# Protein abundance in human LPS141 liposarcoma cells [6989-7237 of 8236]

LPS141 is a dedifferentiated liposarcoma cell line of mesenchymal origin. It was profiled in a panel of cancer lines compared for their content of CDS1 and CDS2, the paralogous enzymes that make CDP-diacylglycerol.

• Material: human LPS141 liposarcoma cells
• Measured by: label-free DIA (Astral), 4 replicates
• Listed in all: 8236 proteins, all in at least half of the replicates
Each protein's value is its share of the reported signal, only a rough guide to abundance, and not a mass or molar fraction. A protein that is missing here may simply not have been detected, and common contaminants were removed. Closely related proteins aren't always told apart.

| Gene name | Name | Amount (ppm) | Seen in |
| --- | --- | --- | --- |
| BARD1 | BRCA1-associated RING domain protein 1 | 2.8 | 4/4 |
| WIPF2 | WAS/WASL-interacting protein family member 2 | 2.8 | 4/4 |
| SH3GL3 | Endophilin-A3 | 2.8 | 4/4 |
| PHKA2 | Phosphorylase b kinase regulatory subunit alpha, liver isoform | 2.8 | 4/4 |
| HSPBAP1 | HSPB1-associated protein 1 | 2.8 | 4/4 |
| POMP | Proteasome maturation protein | 2.8 | 4/4 |
| DTNA | Dystrobrevin alpha | 2.8 | 3/4 |
| SINHCAF | SIN3-HDAC complex-associated factor | 2.8 | 4/4 |
| DUSP14 | Dual specificity protein phosphatase 14 | 2.8 | 4/4 |
| ABCD1 | ATP-binding cassette sub-family D member 1 | 2.8 | 4/4 |
| TMEM164 | Transmembrane protein 164 | 2.8 | 4/4 |
| DOP1B | Protein DOP1B | 2.8 | 4/4 |
| INSR | Insulin receptor | 2.8 | 4/4 |
| SERGEF | Secretion-regulating guanine nucleotide exchange factor | 2.8 | 3/4 |
| FBXW5 | F-box/WD repeat-containing protein 5 | 2.8 | 4/4 |
| METTL17 | Ribosome assembly protein METTL17, mitochondrial | 2.7 | 4/4 |
| MIGA1 | Mitoguardin 1 | 2.7 | 4/4 |
| SLC39A11 | Zinc transporter ZIP11 | 2.7 | 4/4 |
| SMIM20 | Small integral membrane protein 20 | 2.7 | 4/4 |
| FIG4 | Polyphosphoinositide phosphatase | 2.7 | 4/4 |
| DPF3 | Zinc finger protein DPF3 | 2.7 | 4/4 |
| RAD51 | DNA repair protein RAD51 homolog 1 | 2.7 | 4/4 |
| FASTK | Fas-activated serine/threonine kinase | 2.7 | 3/4 |
| TYW1 | S-adenosyl-L-methionine-dependent tRNA 4-demethylwyosine synthase TYW1 | 2.7 | 4/4 |
| GAS2L3 | GAS2-like protein 3 | 2.7 | 4/4 |
| CENPS | Centromere protein S | 2.7 | 4/4 |
| IFT172 | Intraflagellar transport protein 172 homolog | 2.7 | 4/4 |
| RHBDD3 | Rhomboid domain-containing protein 3 | 2.7 | 4/4 |
| FBXW9 | F-box/WD repeat-containing protein 9 | 2.7 | 4/4 |
| CCDC61 | Centrosomal protein CCDC61 | 2.7 | 4/4 |
| TFDP3 | Transcription factor Dp family member 3 | 2.7 | 2/4 |
| DAG1 | Dystroglycan 1 | 2.7 | 3/4 |
| WHAMM | WASP homolog-associated protein with actin, membranes and microtubules | 2.7 | 3/4 |
| MICALL2 | MICAL-like protein 2 | 2.7 | 3/4 |
| ATP6V0D2 | V-type proton ATPase subunit d 2 | 2.7 | 4/4 |
| FOXF1 | Forkhead box protein F1 | 2.7 | 4/4 |
| PRELID3B | PRELI domain containing protein 3B | 2.7 | 4/4 |
| PDCD1LG2 | Programmed cell death 1 ligand 2 | 2.7 | 4/4 |
| ZNF121 | Zinc finger protein 121 | 2.7 | 3/4 |
| ABRACL | Costars family protein ABRACL | 2.7 | 3/4 |
| C9orf85 | Uncharacterized protein C9orf85 | 2.7 | 4/4 |
| PHF20 | PHD finger protein 20 | 2.7 | 4/4 |
| RNF169 | E3 ubiquitin-protein ligase RNF169 | 2.7 | 4/4 |
| DOCK4 | Dedicator of cytokinesis protein 4 | 2.7 | 4/4 |
| SYTL2 | Synaptotagmin-like protein 2 | 2.7 | 3/4 |
| CEP72 | Centrosomal protein of 72 kDa | 2.7 | 3/4 |
| ZMIZ2 | Zinc finger MIZ domain-containing protein 2 | 2.7 | 4/4 |
| JADE3 | Protein Jade-3 | 2.7 | 4/4 |
| TMBIM1 | Protein lifeguard 3 | 2.7 | 4/4 |
| AMOTL1 | Angiomotin-like protein 1 | 2.7 | 4/4 |
| INO80B | INO80 complex subunit B | 2.7 | 4/4 |
| TMCC1 | Transmembrane and coiled-coil domains protein 1 | 2.7 | 3/4 |
| MLX | Max-like protein X | 2.7 | 4/4 |
| ACTR6 | Actin-related protein 6 | 2.7 | 3/4 |
| ZKSCAN1 | Zinc finger protein with KRAB and SCAN domains 1 | 2.7 | 3/4 |
| TBC1D22B | TBC1 domain family member 22B | 2.7 | 4/4 |
| RPP25 | Ribonuclease P protein subunit p25 | 2.6 | 4/4 |
| ADNP2 | Activity-dependent neuroprotector homeobox protein 2 | 2.6 | 4/4 |
| NPAT | Protein NPAT | 2.6 | 4/4 |
| XYLT2 | Xylosyltransferase 2 | 2.6 | 4/4 |
| PUS10 | tRNA pseudouridine synthase Pus10 | 2.6 | 4/4 |
| EIF2AK1 | Eukaryotic translation initiation factor 2-alpha kinase 1 | 2.6 | 2/4 |
| ADAM15 | Disintegrin and metalloproteinase domain-containing protein 15 | 2.6 | 4/4 |
| FCHSD1 | F-BAR and double SH3 domains protein 1 | 2.6 | 2/4 |
| CCM2 | Cerebral cavernous malformations 2 protein | 2.6 | 4/4 |
| EIF2AK3 | Eukaryotic translation initiation factor 2-alpha kinase 3 | 2.6 | 4/4 |
| PIK3R3 | Phosphatidylinositol 3-kinase regulatory subunit gamma | 2.6 | 4/4 |
| MPV17 | Mitochondrial inner membrane protein Mpv17 | 2.6 | 2/4 |
| NADK | NAD kinase | 2.6 | 4/4 |
| ALKBH6 | Probable RNA/DNA demethylase ALKBH6 | 2.6 | 4/4 |
| PEX12 | Peroxisome assembly protein 12 | 2.6 | 3/4 |
| RNF216 | E3 ubiquitin-protein ligase RNF216 | 2.6 | 4/4 |
| SMPD2 | Sphingomyelin phosphodiesterase 2 | 2.6 | 4/4 |
| RNF10 | E3 ubiquitin-protein ligase RNF10 | 2.6 | 3/4 |
| RWDD3 | RWD domain-containing protein 3 | 2.6 | 4/4 |
| ADARB1 | Double-stranded RNA-specific editase 1 | 2.6 | 4/4 |
| UBN1 | Ubinuclein-1 | 2.6 | 4/4 |
| NOL3 | Nucleolar protein 3 | 2.6 | 4/4 |
| PCBP4 | Poly(rC)-binding protein 4 | 2.6 | 4/4 |
| DNAJC25 | DnaJ homolog subfamily C member 25 | 2.6 | 4/4 |
| ZNF460 | Zinc finger protein 460 | 2.6 | 3/4 |
| ADCY3 | Adenylate cyclase type 3 | 2.6 | 4/4 |
| KLHL18 | Kelch-like protein 18 | 2.6 | 4/4 |
| DIPK1A | Divergent protein kinase domain 1A | 2.6 | 4/4 |
| CSGALNACT2 | Chondroitin sulfate N-acetylgalactosaminyltransferase 2 | 2.6 | 3/4 |
| PTPRM | Receptor-type tyrosine-protein phosphatase mu | 2.6 | 4/4 |
| GALNT4 | Polypeptide N-acetylgalactosaminyltransferase 4 | 2.6 | 4/4 |
| EPC2 | Enhancer of polycomb homolog 2 | 2.6 | 4/4 |
| MAGED4 | Melanoma-associated antigen D4 | 2.6 | 3/4 |
| CPE | Carboxypeptidase E | 2.6 | 4/4 |
| RECQL4 | ATP-dependent DNA helicase Q4 | 2.6 | 4/4 |
| SHPRH | E3 ubiquitin-protein ligase SHPRH | 2.6 | 4/4 |
| AGO4/AGO3/AGO1 | Protein argonaute-4 | 2.6 | 3/4 |
| RGPD3/RGPD8/RGPD5 | RanBP2-like and GRIP domain-containing protein 3 | 2.6 | 3/4 |
| RIT1 | GTP-binding protein Rit1 | 2.6 | 3/4 |
| CLUAP1 | Clusterin-associated protein 1 | 2.6 | 4/4 |
| PARS2 | Probable proline--tRNA ligase, mitochondrial | 2.6 | 4/4 |
| CDH11 | Cadherin-11 | 2.6 | 4/4 |
| DNAJC6 | Auxilin | 2.6 | 3/4 |
| ATP23 | Mitochondrial inner membrane protease ATP23 homolog | 2.6 | 4/4 |
| CERCAM | Inactive glycosyltransferase 25 family member 3 | 2.6 | 4/4 |
| IFIT2 | Interferon-induced protein with tetratricopeptide repeats 2 | 2.6 | 2/4 |
| HELB | DNA helicase B | 2.6 | 4/4 |
| ZNF362 | Zinc finger protein 362 | 2.6 | 3/4 |
| PPIP5K1 | Inositol hexakisphosphate and diphosphoinositol-pentakisphosphate kinase 1 | 2.6 | 4/4 |
| PRXL2C | Peroxiredoxin-like 2C | 2.5 | 4/4 |
| MX1 | Interferon-induced GTP-binding protein Mx1 | 2.5 | 3/4 |
| SLC67A1 | Solute carrier family 67 member A1 | 2.5 | 4/4 |
| DHDDS | Dehydrodolichyl diphosphate synthase complex subunit DHDDS | 2.5 | 4/4 |
| TFE3 | Transcription factor E3 | 2.5 | 4/4 |
| ZNF697 | Zinc finger protein 697 | 2.5 | 3/4 |
| TANK | TRAF family member-associated NF-kappa-B activator | 2.5 | 4/4 |
| HPDL | 4-hydroxyphenylpyruvate dioxygenase-like protein | 2.5 | 3/4 |
| WASF3 | Actin-binding protein WASF3 | 2.5 | 4/4 |
| STARD3 | StAR-related lipid transfer protein 3 | 2.5 | 4/4 |
| L1RE1 | LINE-1 retrotransposable element ORF1 protein | 2.5 | 3/4 |
| WNT5A | Protein Wnt-5a | 2.5 | 4/4 |
| MAGI3 | Membrane-associated guanylate kinase, WW and PDZ domain-containing protein 3 | 2.5 | 4/4 |
| IER3IP1 | Immediate early response 3-interacting protein 1 | 2.5 | 4/4 |
| ABHD5 | 1-acylglycerol-3-phosphate O-acyltransferase ABHD5 | 2.5 | 4/4 |
| ADRB2 | Beta-2 adrenergic receptor | 2.5 | 3/4 |
| TRAPPC10 | Trafficking protein particle complex subunit 10 | 2.5 | 4/4 |
| METAP1D | Methionine aminopeptidase 1D, mitochondrial | 2.5 | 4/4 |
| PCDHA8 | Protocadherin alpha-8 | 2.5 | 4/4 |
| NBEA | Neurobeachin | 2.5 | 4/4 |
| WDSUB1 | WD repeat, SAM and U-box domain-containing protein 1 | 2.5 | 4/4 |
| APBB2 | Amyloid beta precursor protein binding family B member 2 | 2.5 | 4/4 |
| B3GNT2 | N-acetyllactosaminide beta-1,3-N-acetylglucosaminyltransferase 2 | 2.5 | 4/4 |
| ANTKMT | Adenine nucleotide translocase lysine N-methyltransferase | 2.5 | 2/4 |
| SNX13 | Sorting nexin-13 | 2.5 | 4/4 |
| AEBP1 | Adipocyte enhancer-binding protein 1 | 2.5 | 4/4 |
| POU2F1 | POU domain, class 2, transcription factor 1 | 2.5 | 4/4 |
| LRCH4 | Leucine-rich repeat and calponin homology domain-containing protein 4 | 2.5 | 4/4 |
| OSBP2 | Oxysterol-binding protein 2 | 2.5 | 2/4 |
| DGKH | Diacylglycerol kinase eta | 2.5 | 4/4 |
| SGO2 | Shugoshin 2 | 2.5 | 4/4 |
| TPST1 | Protein-tyrosine sulfotransferase 1 | 2.5 | 4/4 |
| SAV1 | Protein salvador homolog 1 | 2.5 | 4/4 |
| UNC119 | Protein unc-119 homolog A | 2.5 | 4/4 |
| SENP1 | Sentrin-specific protease 1 | 2.5 | 4/4 |
| COPRS | Coordinator of PRMT5 and differentiation stimulator | 2.5 | 4/4 |
| MFSD10 | Major facilitator superfamily domain-containing protein 10 | 2.5 | 3/4 |
| MVB12B | Multivesicular body subunit 12B | 2.5 | 4/4 |
| KMT5A | N-lysine methyltransferase KMT5A | 2.5 | 4/4 |
| NOTCH1 | Neurogenic locus notch homolog protein 1 | 2.4 | 2/4 |
| PCOLCE | Procollagen C-endopeptidase enhancer 1 | 2.4 | 4/4 |
| APBA3 | Amyloid-beta A4 precursor protein-binding family A member 3 | 2.4 | 4/4 |
| MT-ND4 | NADH-ubiquinone oxidoreductase chain 4 | 2.4 | 2/4 |
| DGLUCY | D-glutamate cyclase, mitochondrial | 2.4 | 4/4 |
| MCF2L | Guanine nucleotide exchange factor DBS | 2.4 | 4/4 |
| PHF1 | PHD finger protein 1 | 2.4 | 4/4 |
| ARHGAP39 | Rho GTPase-activating protein 39 | 2.4 | 2/4 |
| MFSD3 | Major facilitator superfamily domain-containing protein 3 | 2.4 | 2/4 |
| COL18A1 | Collagen alpha-1(XVIII) chain | 2.4 | 4/4 |
| TLCD3A | TLC domain-containing protein 3A | 2.4 | 4/4 |
| DCAF5 | DDB1- and CUL4-associated factor 5 | 2.4 | 4/4 |
| CDC6 | Cell division control protein 6 homolog | 2.4 | 4/4 |
| FAR2 | Fatty acyl-CoA reductase 2 | 2.4 | 3/4 |
| NSD1 | Histone-lysine N-methyltransferase, H3 lysine-36 specific | 2.4 | 4/4 |
| NOS1 | Nitric oxide synthase 1 | 2.4 | 4/4 |
| SGO1 | Shugoshin 1 | 2.4 | 4/4 |
| BST1 | ADP-ribosyl cyclase/cyclic ADP-ribose hydrolase 2 | 2.4 | 3/4 |
| MINDY2 | Ubiquitin carboxyl-terminal hydrolase MINDY-2 | 2.4 | 4/4 |
| AK5 | Adenylate kinase isoenzyme 5 | 2.4 | 4/4 |
| ERICH1 | Glutamate-rich protein 1 | 2.4 | 4/4 |
| DENND2B | DENN domain-containing protein 2B | 2.4 | 4/4 |
| NGRN | Neugrin | 2.4 | 4/4 |
| PARP16 | Protein mono-ADP-ribosyltransferase PARP16 | 2.4 | 4/4 |
| SLC25A36 | Solute carrier family 25 member 36 | 2.4 | 4/4 |
| EEF2KMT | Protein-lysine N-methyltransferase EEF2KMT | 2.4 | 4/4 |
| CDK18 | Cyclin-dependent kinase 18 | 2.4 | 3/4 |
| CMC1 | COX assembly mitochondrial protein homolog | 2.4 | 4/4 |
| ENGASE | Cytosolic endo-beta-N-acetylglucosaminidase | 2.4 | 4/4 |
| MTFMT | Methionyl-tRNA formyltransferase, mitochondrial | 2.4 | 4/4 |
| CGNL1 | Cingulin-like protein 1 | 2.4 | 4/4 |
| IFT122 | Intraflagellar transport protein 122 homolog | 2.4 | 4/4 |
| LCOR | Ligand-dependent corepressor | 2.4 | 4/4 |
| AP3S2 | AP-3 complex subunit sigma-2 | 2.4 | 3/4 |
| SLC44A2 | Choline transporter-like protein 2 | 2.4 | 3/4 |
| MED26 | Mediator of RNA polymerase II transcription subunit 26 | 2.4 | 4/4 |
| CYLD | Ubiquitin carboxyl-terminal hydrolase CYLD | 2.4 | 4/4 |
| TATDN3 | Deoxyribonuclease TATDN3 | 2.4 | 4/4 |
| L1CAM | Neural cell adhesion molecule L1 | 2.4 | 4/4 |
| CNEP1R1 | Nuclear envelope phosphatase-regulatory subunit 1 | 2.3 | 4/4 |
| PYGO2 | Pygopus homolog 2 | 2.3 | 4/4 |
| TAPT1 | Transmembrane anterior posterior transformation protein 1 homolog | 2.3 | 4/4 |
| HCFC2 | Host cell factor 2 | 2.3 | 4/4 |
| SCAI | Protein SCAI | 2.3 | 4/4 |
| FOXM1 | Forkhead box protein M1 | 2.3 | 4/4 |
| RRN3 | RNA polymerase I-specific transcription initiation factor RRN3 | 2.3 | 4/4 |
| CSMD2 | CUB and sushi domain-containing protein 2 | 2.3 | 4/4 |
| TRMT12 | tRNA wybutosine-synthesizing protein 2 homolog | 2.3 | 3/4 |
| SLC25A30 | Kidney mitochondrial carrier protein 1 | 2.3 | 4/4 |
| GGT7 | Glutathione hydrolase 7 | 2.3 | 4/4 |
| PCGF1 | Polycomb group RING finger protein 1 | 2.3 | 4/4 |
| PIGBOS1 | Protein PIGBOS1 | 2.3 | 2/4 |
| HAUS2 | HAUS augmin-like complex subunit 2 | 2.3 | 3/4 |
| R3HDM1 | R3H domain-containing protein 1 | 2.3 | 4/4 |
| MSL1 | Male-specific lethal 1 homolog | 2.3 | 4/4 |
| SLC27A1 | Long-chain fatty acid transport protein 1 | 2.3 | 4/4 |
| LIAS | Lipoyl synthase, mitochondrial | 2.3 | 2/4 |
| FEZ2 | Fasciculation and elongation protein zeta-2 | 2.3 | 4/4 |
| UBXN8 | UBX domain-containing protein 8 | 2.3 | 4/4 |
| LIN37 | Protein lin-37 homolog | 2.3 | 4/4 |
| PHF12 | PHD finger protein 12 | 2.3 | 4/4 |
| IRF9 | Interferon regulatory factor 9 | 2.3 | 3/4 |
| TAF1B | TATA box-binding protein-associated factor RNA polymerase I subunit B | 2.3 | 4/4 |
| MELK | Maternal embryonic leucine zipper kinase | 2.3 | 3/4 |
| PRKCQ | Protein kinase C theta type | 2.3 | 4/4 |
| BORCS5 | BLOC-1-related complex subunit 5 | 2.3 | 4/4 |
| ZMAT3 | Zinc finger matrin-type protein 3 | 2.3 | 4/4 |
| CAMKMT | Calmodulin-lysine N-methyltransferase | 2.3 | 4/4 |
| KCTD1 | BTB/POZ domain-containing protein KCTD1 | 2.3 | 2/4 |
| PRR3 | Proline-rich protein 3 | 2.3 | 4/4 |
| CYP2S1 | Cytochrome P450 2S1 | 2.3 | 4/4 |
| PROSER1 | Proline and serine-rich protein 1 | 2.3 | 4/4 |
| UBE2E1 | Ubiquitin-conjugating enzyme E2 E1 | 2.3 | 4/4 |
| HECTD4 | Probable E3 ubiquitin-protein ligase HECTD4 | 2.3 | 3/4 |
| OXNAD1 | Oxidoreductase NAD-binding domain-containing protein 1 | 2.3 | 4/4 |
| BMPR2 | Bone morphogenetic protein receptor type-2 | 2.3 | 4/4 |
| PLXDC2 | Plexin domain-containing protein 2 | 2.3 | 4/4 |
| TRIM14 | Tripartite motif-containing protein 14 | 2.3 | 3/4 |
| TMEM9B | Transmembrane protein 9B | 2.3 | 3/4 |
| LRCH2 | Leucine-rich repeat and calponin homology domain-containing protein 2 | 2.3 | 4/4 |
| RTEL1 | Regulator of telomere elongation helicase 1 | 2.3 | 4/4 |
| GGNBP2 | Gametogenetin-binding protein 2 | 2.3 | 4/4 |
| ATP11B | Phospholipid-transporting ATPase IF | 2.3 | 4/4 |
| EPHB4 | Ephrin type-B receptor 4 | 2.3 | 4/4 |
| TYW5 | tRNA wybutosine-synthesizing protein 5 | 2.3 | 4/4 |
| RCHY1 | RING finger and CHY zinc finger domain-containing protein 1 | 2.2 | 4/4 |
| SCNM1 | Sodium channel modifier 1 | 2.2 | 3/4 |
| RIC1 | Guanine nucleotide exchange factor subunit RIC1 | 2.2 | 4/4 |
| SNRK | SNF-related serine/threonine-protein kinase | 2.2 | 4/4 |
| TBC1D8 | TBC1 domain family member 8 | 2.2 | 4/4 |
| RGPD4/RGPD3/RGPD8/… | RanBP2-like and GRIP domain-containing protein 4 | 2.2 | 4/4 |
| USP6NL | USP6 N-terminal-like protein | 2.2 | 3/4 |
| PLCD1 | 1-phosphatidylinositol 4,5-bisphosphate phosphodiesterase delta-1 | 2.2 | 2/4 |
| PPTC7 | Protein phosphatase PTC7 homolog | 2.2 | 4/4 |
| TBC1D8B | TBC1 domain family member 8B | 2.2 | 4/4 |
| PKNOX1 | Homeobox protein PKNOX1 | 2.2 | 4/4 |
| CNNM4 | Metal transporter CNNM4 | 2.2 | 4/4 |
| ZNF770 | Zinc finger protein 770 | 2.2 | 4/4 |
| SLC20A2 | Sodium-dependent phosphate transporter 2 | 2.2 | 4/4 |
| GPC6 | Glypican-6 | 2.2 | 4/4 |
| TTC21B | Tetratricopeptide repeat protein 21B | 2.2 | 4/4 |
| ENTPD7 | Ectonucleoside triphosphate diphosphohydrolase 7 | 2.2 | 3/4 |
| NKAPD1 | Uncharacterized protein NKAPD1 | 2.2 | 4/4 |
| IFIH1 | Interferon-induced helicase C domain-containing protein 1 | 2.2 | 2/4 |
| RIN3 | Ras and Rab interactor 3 | 2.2 | 4/4 |